## Cricetulus griseus Caseinolytic peptidase B protein-like (I79_021501) [G3ICU8]

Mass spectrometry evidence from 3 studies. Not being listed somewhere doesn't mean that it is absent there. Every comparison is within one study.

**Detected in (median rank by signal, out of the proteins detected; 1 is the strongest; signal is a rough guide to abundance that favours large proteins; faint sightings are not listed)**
- CHO-K1GS cells — #920 of 4700 (1 study)
- CHO-K1 cells — #990 of 5000 (2 studies, 550 to 1400)

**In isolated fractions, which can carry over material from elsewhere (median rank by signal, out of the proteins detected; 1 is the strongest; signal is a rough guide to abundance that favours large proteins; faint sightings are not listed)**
- CHO cells, subcellular fractions pooled — #1300 of 4600 (1 study)